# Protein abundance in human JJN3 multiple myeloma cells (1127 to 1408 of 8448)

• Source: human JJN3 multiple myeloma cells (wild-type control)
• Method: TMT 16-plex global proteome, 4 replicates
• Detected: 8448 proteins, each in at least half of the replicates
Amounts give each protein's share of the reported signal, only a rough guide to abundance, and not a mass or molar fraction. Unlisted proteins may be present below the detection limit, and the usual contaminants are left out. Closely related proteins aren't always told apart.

1127. CSTF3, Cleavage stimulation factor subunit 3; 0.023%
1128. ETF1, Eukaryotic peptide chain release factor subunit 1; 0.023%
1129. NADK2, NAD kinase 2, mitochondrial; 0.023%
1130. PGM1, Phosphoglucomutase-1; 0.023%
1131. RAB2A, Ras-related protein Rab-2A; 0.023%
1132. ZC3H13, Zinc finger CCCH domain-containing protein 13; 0.023%
1133. CDK5RAP2, CDK5 regulatory subunit-associated protein 2; 0.023%
1134. SYNRG, Synergin gamma; 0.023%
1135. PARD3, Partitioning defective 3 homolog; 0.023%
1136. EML4, Echinoderm microtubule-associated protein-like 4; 0.023%
1137. HSDL2, Hydroxysteroid dehydrogenase-like protein 2; 0.023%
1138. TMF1, TATA element modulatory factor; 0.023%
1139. KLC1, Kinesin light chain 1; 0.023%
1140. EDEM3, ER degradation-enhancing alpha-mannosidase-like protein 3; 0.023%
1141. AP2B1, AP-2 complex subunit beta; 0.023%
1142. XPO7, Exportin-7; 0.023%
1143. GSTK1, Glutathione S-transferase kappa 1; 0.023%
1144. POLD3, DNA polymerase delta subunit 3; 0.023%
1145. DDX20, Probable ATP-dependent RNA helicase DDX20; 0.023%
1146. ALDH1L2, Mitochondrial 10-formyltetrahydrofolate dehydrogenase; 0.023%
1147. NDUFA10, NADH dehydrogenase [ubiquinone] 1 alpha subcomplex subunit 10, mitochondrial; 0.023%
1148. SMARCE1, SWI/SNF-related matrix-associated actin-dependent regulator of chromatin subfamily E member 1; 0.023%
1149. SETX, Probable helicase senataxin; 0.022%
1150. HMGA1, High mobility group protein HMG-I/HMG-Y; 0.022%
1151. PRKCA, Protein kinase C alpha type; 0.022%
1152. SLC27A2, Long-chain fatty acid transport protein 2; 0.022%
1153. AARS2, Alanine--tRNA ligase, mitochondrial; 0.022%
1154. PGM3, Phosphoacetylglucosamine mutase; 0.022%
1155. WDR1, WD repeat-containing protein 1; 0.022%
1156. KIF22, Kinesin-like protein KIF22; 0.022%
1157. ELP1, Elongator complex protein 1; 0.022%
1158. RPSA/RPSA2, Small ribosomal subunit protein uS2; 0.022%
1159. SRCAP, Helicase SRCAP; 0.022%
1160. AGK, Acylglycerol kinase, mitochondrial; 0.022%
1161. UBE4B, Ubiquitin conjugation factor E4 B; 0.022%
1162. SYAP1, Synapse-associated protein 1; 0.022%
1163. CMPK1, UMP-CMP kinase; 0.022%
1164. DDX47, Probable ATP-dependent RNA helicase DDX47; 0.022%
1165. NCLN, BOS complex subunit NCLN; 0.022%
1166. VDAC3, Non-selective voltage-gated ion channel VDAC3; 0.022%
1167. DOCK10, Dedicator of cytokinesis protein 10; 0.022%
1168. UBR2, E3 ubiquitin-protein ligase UBR2; 0.022%
1169. LARP4B, La-related protein 4B; 0.022%
1170. TACC1, Transforming acidic coiled-coil-containing protein 1; 0.022%
1171. SLMAP, Sarcolemmal membrane-associated protein; 0.022%
1172. VAV1, Proto-oncogene vav; 0.022%
1173. TARDBP, TAR DNA-binding protein 43; 0.022%
1174. SNX1, Sorting nexin-1; 0.022%
1175. LMAN1, Protein ERGIC-53; 0.022%
1176. VPS13D, Intermembrane lipid transfer protein VPS13D; 0.022%
1177. ECHS1, Enoyl-CoA hydratase, mitochondrial; 0.022%
1178. SYNE1, Nesprin-1; 0.022%
1179. SUGP2, SURP and G-patch domain-containing protein 2; 0.022%
1180. AKAP8, A-kinase anchor protein 8; 0.022%
1181. OGA, Protein O-GlcNAcase; 0.022%
1182. CHEK1, Serine/threonine-protein kinase Chk1; 0.022%
1183. PLXNB2, Plexin-B2; 0.022%
1184. USP16, Ubiquitin carboxyl-terminal hydrolase 16; 0.022%
1185. MRPL44, Large ribosomal subunit protein mL44; 0.022%
1186. PYCR2, Pyrroline-5-carboxylate reductase 2; 0.022%
1187. KIDINS220, Kinase D-interacting substrate of 220 kDa; 0.022%
1188. NDUFS2, NADH dehydrogenase [ubiquinone] iron-sulfur protein 2, mitochondrial; 0.022%
1189. ZC3H7A, Zinc finger CCCH domain-containing protein 7A; 0.022%
1190. ARAP1, Arf-GAP with Rho-GAP domain, ANK repeat and PH domain-containing protein 1; 0.022%
1191. ATP5PO, ATP synthase peripheral stalk subunit OSCP, mitochondrial; 0.022%
1192. DDX42, ATP-dependent RNA helicase DDX42; 0.022%
1193. RPL7A, Large ribosomal subunit protein eL8; 0.022%
1194. RNMT, mRNA cap guanine-N(7) methyltransferase; 0.022%
1195. SPTY2D1, Protein SPT2 homolog; 0.022%
1196. USP10, Ubiquitin carboxyl-terminal hydrolase 10; 0.022%
1197. NSD3, Histone-lysine N-methyltransferase NSD3; 0.022%
1198. CS, Citrate synthase, mitochondrial; 0.022%
1199. HSD17B12, Very-long-chain 3-oxoacyl-CoA reductase; 0.022%
1200. PSMB1, Proteasome subunit beta type-1; 0.022%
1201. DPP3, Dipeptidyl peptidase 3; 0.022%
1202. THOC1, THO complex subunit 1; 0.022%
1203. SDHA, Succinate dehydrogenase [ubiquinone] flavoprotein subunit, mitochondrial; 0.022%
1204. ZNFX1, NFX1-type zinc finger-containing protein 1; 0.022%
1205. NCAPH, Condensin complex subunit 2; 0.022%
1206. FGD3, FYVE, RhoGEF and PH domain-containing protein 3; 0.022%
1207. ME2, NAD-dependent malic enzyme, mitochondrial; 0.022%
1208. PSME2, Proteasome activator complex subunit 2; 0.022%
1209. PSMD13, 26S proteasome non-ATPase regulatory subunit 13; 0.022%
1210. HIBADH, 3-hydroxyisobutyrate dehydrogenase, mitochondrial; 0.022%
1211. LAP3, Cytosol aminopeptidase; 0.022%
1212. MOGS, Mannosyl-oligosaccharide glucosidase; 0.022%
1213. PHIP, PH-interacting protein; 0.022%
1214. SEC23IP, SEC23-interacting protein; 0.022%
1215. UFL1, E3 UFM1-protein ligase 1; 0.022%
1216. HDGFL2, Hepatoma-derived growth factor-related protein 2; 0.022%
1217. API5, Apoptosis inhibitor 5; 0.022%
1218. DCTN2, Dynactin subunit 2; 0.022%
1219. USP36, Ubiquitin carboxyl-terminal hydrolase 36; 0.022%
1220. ARHGAP4, Rho GTPase-activating protein 4; 0.022%
1221. POGZ, Pogo transposable element with ZNF domain; 0.022%
1222. GTF2E2, Transcription initiation factor IIE subunit beta; 0.022%
1223. RPS26/RPS26P11, Small ribosomal subunit protein eS26; 0.022%
1224. DNAJC11, DnaJ homolog subfamily C member 11; 0.022%
1225. SLC25A6, ADP/ATP translocase 3; 0.022%
1226. SYNE3, Nesprin-3; 0.022%
1227. LSS, Lanosterol synthase; 0.022%
1228. ACO1, Cytoplasmic aconitate hydratase; 0.022%
1229. CARMIL2, Capping protein, Arp2/3 and myosin-I linker protein 2; 0.021%
1230. BTAF1, TATA-binding protein-associated factor 172; 0.021%
1231. EIF2AK2, Interferon-induced, double-stranded RNA-activated protein kinase; 0.021%
1232. GLCCI1, Glucocorticoid-induced transcript 1 protein; 0.021%
1233. G3BP2, Ras GTPase-activating protein-binding protein 2; 0.021%
1234. SEPTIN2, Septin-2; 0.021%
1235. JAK1, Tyrosine-protein kinase JAK1; 0.021%
1236. RRM1, Ribonucleoside-diphosphate reductase large subunit; 0.021%
1237. ARHGEF2, Rho guanine nucleotide exchange factor 2; 0.021%
1238. ADAM10, Disintegrin and metalloproteinase domain-containing protein 10; 0.021%
1239. BABAM1, BRISC and BRCA1-A complex member 1; 0.021%
1240. RPL6, Large ribosomal subunit protein eL6; 0.021%
1241. NMD3, 60S ribosomal export protein NMD3; 0.021%
1242. TOMM40, Mitochondrial import receptor subunit TOM40 homolog; 0.021%
1243. ARMC6, Armadillo repeat-containing protein 6; 0.021%
1244. ZNF318, Zinc finger protein 318; 0.021%
1245. PINX1, PIN2/TERF1-interacting telomerase inhibitor 1; 0.021%
1246. ATL3, Atlastin-3; 0.021%
1247. APMAP, Adipocyte plasma membrane-associated protein; 0.021%
1248. RRS1, Ribosome biogenesis regulatory protein homolog; 0.021%
1249. ACSL4, Long-chain-fatty-acid--CoA ligase 4; 0.021%
1250. APP, Amyloid-beta precursor protein; 0.021%
1251. MED12, Mediator of RNA polymerase II transcription subunit 12; 0.021%
1252. TOR1AIP1, Torsin-1A-interacting protein 1; 0.021%
1253. VIRMA, Protein virilizer homolog; 0.021%
1254. ARHGAP35, Rho GTPase-activating protein 35; 0.021%
1255. MTHFD1L, Monofunctional C1-tetrahydrofolate synthase, mitochondrial; 0.021%
1256. ZNRD2, Protein ZNRD2; 0.021%
1257. HLA-DQB1, HLA class II histocompatibility antigen, DQ beta 1 chain; 0.021%
1258. GAK, Cyclin-G-associated kinase; 0.021%
1259. POLB, DNA polymerase beta; 0.021%
1260. JAK3, Tyrosine-protein kinase JAK3; 0.021%
1261. NXF1, Nuclear RNA export factor 1; 0.021%
1262. XAB2, Pre-mRNA-splicing factor SYF1; 0.021%
1263. ZC3H11A, Zinc finger CCCH domain-containing protein 11A; 0.021%
1264. GPATCH1, G patch domain-containing protein 1; 0.021%
1265. EIF3E, Eukaryotic translation initiation factor 3 subunit E; 0.021%
1266. EIF2S1, Eukaryotic translation initiation factor 2 subunit 1; 0.021%
1267. NSD2, Histone-lysine N-methyltransferase NSD2; 0.021%
1268. DDX51, ATP-dependent RNA helicase DDX51; 0.021%
1269. CPSF1, Cleavage and polyadenylation specificity factor subunit 1; 0.021%
1270. VPS39, Vam6/Vps39-like protein; 0.021%
1271. SFXN1, Sideroflexin-1; 0.021%
1272. ABCF3, ATP-binding cassette sub-family F member 3; 0.021%
1273. RHEB, GTP-binding protein Rheb; 0.021%
1274. PDLIM1, PDZ and LIM domain protein 1; 0.021%
1275. GRIPAP1, GRIP1-associated protein 1; 0.021%
1276. TATDN1, Deoxyribonuclease TATDN1; 0.021%
1277. PHF14, PHD finger protein 14; 0.021%
1278. PLEKHA2, Pleckstrin homology domain-containing family A member 2; 0.021%
1279. SDHAF2, Succinate dehydrogenase assembly factor 2, mitochondrial; 0.021%
1280. PLOD1, Procollagen-lysine,2-oxoglutarate 5-dioxygenase 1; 0.021%
1281. MED1, Mediator of RNA polymerase II transcription subunit 1; 0.021%
1282. CC2D1A, Coiled-coil and C2 domain-containing protein 1A; 0.021%
1283. LAS1L, Ribosomal biogenesis protein LAS1L; 0.021%
1284. MPHOSPH10, U3 small nucleolar ribonucleoprotein protein MPP10; 0.021%
1285. PPP2R2A, Serine/threonine-protein phosphatase 2A 55 kDa regulatory subunit B alpha isoform; 0.021%
1286. MAT2A, S-adenosylmethionine synthase isoform type-2; 0.021%
1287. PRKCD, Protein kinase C delta type; 0.021%
1288. MARK2, Serine/threonine-protein kinase MARK2; 0.021%
1289. MTX1, Metaxin-1; 0.021%
1290. ATP2A3, Sarcoplasmic/endoplasmic reticulum calcium ATPase 3; 0.021%
1291. HNRNPLL, Heterogeneous nuclear ribonucleoprotein L-like; 0.021%
1292. PPID, Peptidyl-prolyl cis-trans isomerase D; 0.021%
1293. OS9, Protein OS-9; 0.021%
1294. INTS3, Integrator complex subunit 3; 0.021%
1295. ITGAL, Integrin alpha-L; 0.021%
1296. DDX39B, Spliceosome RNA helicase DDX39B; 0.021%
1297. INTS13, Integrator complex subunit 13; 0.021%
1298. RANBP1, Ran-specific GTPase-activating protein; 0.021%
1299. RPS11, Small ribosomal subunit protein uS17; 0.021%
1300. SPECC1L, Cytospin-A; 0.02%
1301. PDCD4, Programmed cell death protein 4; 0.02%
1302. AIFM1, Apoptosis-inducing factor 1, mitochondrial; 0.02%
1303. POLA1, DNA polymerase alpha catalytic subunit; 0.02%
1304. NOP2, 28S rRNA (cytosine(4447)-C(5))-methyltransferase; 0.02%
1305. CTDP1, RNA polymerase II subunit A C-terminal domain phosphatase; 0.02%
1306. COPG2, Coatomer subunit gamma-2; 0.02%
1307. PICALM, Phosphatidylinositol-binding clathrin assembly protein; 0.02%
1308. GON4L, GON-4-like protein; 0.02%
1309. NVL, Nuclear valosin-containing protein-like; 0.02%
1310. CAPN1, Calpain-1 catalytic subunit; 0.02%
1311. EBNA1BP2, Probable rRNA-processing protein EBP2; 0.02%
1312. CLNS1A, Methylosome subunit pICln; 0.02%
1313. MMS19, MMS19 nucleotide excision repair protein homolog; 0.02%
1314. ATP5F1C, ATP synthase F(1) complex subunit gamma, mitochondrial; 0.02%
1315. CPT1A, Carnitine O-palmitoyltransferase 1, liver isoform; 0.02%
1316. TNPO3, Transportin-3; 0.02%
1317. WIPF1, WAS/WASL-interacting protein family member 1; 0.02%
1318. GOLGA2, Golgin subfamily A member 2; 0.02%
1319. SAFB2, Scaffold attachment factor B2; 0.02%
1320. CUX1, Homeobox protein cut-like 1; 0.02%
1321. USP34, Ubiquitin carboxyl-terminal hydrolase 34; 0.02%
1322. EIF3F, Eukaryotic translation initiation factor 3 subunit F; 0.02%
1323. SNW1, SNW domain-containing protein 1; 0.02%
1324. ITPR2, Inositol 1,4,5-trisphosphate-gated calcium channel ITPR2; 0.02%
1325. CGN, Cingulin; 0.02%
1326. CPSF7, Cleavage and polyadenylation specificity factor subunit 7; 0.02%
1327. TBC1D5, TBC1 domain family member 5; 0.02%
1328. EIF2D, Eukaryotic translation initiation factor 2D; 0.02%
1329. EP400, E1A-binding protein p400; 0.02%
1330. MICAL3, [F-actin]-monooxygenase MICAL3; 0.02%
1331. NOP14, Nucleolar protein 14; 0.02%
1332. YWHAB, 14-3-3 protein beta/alpha; 0.02%
1333. PPME1, Protein phosphatase methylesterase 1; 0.02%
1334. BCAP31, B-cell receptor-associated protein 31; 0.02%
1335. RFC4, Replication factor C subunit 4; 0.02%
1336. CUL4A, Cullin-4A; 0.02%
1337. RBM39, RNA-binding protein 39; 0.02%
1338. NOSIP, Nitric oxide synthase-interacting protein; 0.02%
1339. FYCO1, FYVE and coiled-coil domain-containing protein 1; 0.02%
1340. RCN1, Reticulocalbin-1; 0.02%
1341. LUC7L2, Putative RNA-binding protein Luc7-like 2; 0.02%
1342. AAGAB, Alpha- and gamma-adaptin-binding protein p34; 0.02%
1343. NUP155, Nuclear pore complex protein Nup155; 0.02%
1344. PUM3, Pumilio homolog 3; 0.02%
1345. COLGALT1, Procollagen galactosyltransferase 1; 0.02%
1346. CMTR1, Cap-specific mRNA (nucleoside-2'-O-)-methyltransferase 1; 0.02%
1347. GAPVD1, GTPase-activating protein and VPS9 domain-containing protein 1; 0.02%
1348. PPP2R5D, Serine/threonine-protein phosphatase 2A 56 kDa regulatory subunit delta isoform; 0.02%
1349. GLOD4, Glyoxalase domain-containing protein 4; 0.02%
1350. KRIT1, Krev interaction trapped protein 1; 0.02%
1351. ESYT2, Extended synaptotagmin-2; 0.02%
1352. UBE3A, Ubiquitin-protein ligase E3A; 0.02%
1353. UBXN7, UBX domain-containing protein 7; 0.02%
1354. ZFC3H1, Zinc finger C3H1 domain-containing protein; 0.02%
1355. PMPCA, Mitochondrial-processing peptidase subunit alpha; 0.02%
1356. YWHAG, 14-3-3 protein gamma; 0.02%
1357. MSH2, DNA mismatch repair protein Msh2; 0.02%
1358. RTF1, RNA polymerase-associated protein RTF1 homolog; 0.02%
1359. CPSF6, Cleavage and polyadenylation specificity factor subunit 6; 0.02%
1360. PFDN2, Prefoldin subunit 2; 0.02%
1361. PPP3R1, Calcineurin subunit B type 1; 0.02%
1362. TENM3, Teneurin-3; 0.02%
1363. SRPK1, SRSF protein kinase 1; 0.02%
1364. GOSR1, Golgi SNAP receptor complex member 1; 0.02%
1365. TBCD, Tubulin-specific chaperone D; 0.02%
1366. DNTTIP2, Deoxynucleotidyltransferase terminal-interacting protein 2; 0.02%
1367. CNN2, Calponin-2; 0.019%
1368. ADRM1, Proteasomal ubiquitin receptor ADRM1; 0.019%
1369. ARHGDIA, Rho GDP-dissociation inhibitor 1; 0.019%
1370. NUDT5, ADP-sugar pyrophosphatase; 0.019%
1371. AMPD2, AMP deaminase 2; 0.019%
1372. DRG1, Developmentally-regulated GTP-binding protein 1; 0.019%
1373. MACC1, Metastasis-associated in colon cancer protein 1; 0.019%
1374. KPNA6, Importin subunit alpha-7; 0.019%
1375. DLD, Dihydrolipoyl dehydrogenase, mitochondrial; 0.019%
1376. SYNM, Synemin; 0.019%
1377. U2AF1, Splicing factor U2AF 35 kDa subunit; 0.019%
1378. PRRC2B, Protein PRRC2B; 0.019%
1379. FLAD1, FAD synthase; 0.019%
1380. H0YHG0, DnaJ homolog subfamily C member 14; 0.019%
1381. AGPS, Alkyldihydroxyacetonephosphate synthase, peroxisomal; 0.019%
1382. LIMA1, LIM domain and actin-binding protein 1; 0.019%
1383. DLST, Dihydrolipoyllysine-residue succinyltransferase component of 2-oxoglutarate dehydrogenase complex, mitochondrial; 0.019%
1384. FKBP15, FK506-binding protein 15; 0.019%
1385. ATP2B1, Plasma membrane calcium-transporting ATPase 1; 0.019%
1386. KMT2D, Histone-lysine N-methyltransferase 2D; 0.019%
1387. CSTF2, Cleavage stimulation factor subunit 2; 0.019%
1388. MAPK1, Mitogen-activated protein kinase 1; 0.019%
1389. WDR33, pre-mRNA 3' end processing protein WDR33; 0.019%
1390. RABGAP1L, Rab GTPase-activating protein 1-like; 0.019%
1391. ARHGAP45, Rho GTPase-activating protein 45; 0.019%
1392. ZCCHC8, Zinc finger CCHC domain-containing protein 8; 0.019%
1393. MORC2, ATPase MORC2; 0.019%
1394. DDI2, Protein DDI1 homolog 2; 0.019%
1395. FNDC3A, Fibronectin type-III domain-containing protein 3A; 0.019%
1396. TMX4, Thioredoxin-related transmembrane protein 4; 0.019%
1397. FECH, Ferrochelatase, mitochondrial; 0.019%
1398. INTS6, Integrator complex subunit 6; 0.019%
1399. HADH, Hydroxyacyl-coenzyme A dehydrogenase, mitochondrial; 0.019%
1400. AKAP1, A-kinase anchor protein 1, mitochondrial; 0.019%
1401. HECTD1, E3 ubiquitin-protein ligase HECTD1; 0.019%
1402. PLAA, Phospholipase A-2-activating protein; 0.019%
1403. IREB2, Iron-responsive element-binding protein 2; 0.019%
1404. PSMD5, 26S proteasome non-ATPase regulatory subunit 5; 0.019%
1405. SH3KBP1, SH3 domain-containing kinase-binding protein 1; 0.019%
1406. XRCC1, DNA repair protein XRCC1; 0.019%
1407. NDUFAB1, Acyl carrier protein, mitochondrial; 0.019%
1408. MCCC2, Methylcrotonoyl-CoA carboxylase beta chain, mitochondrial; 0.019%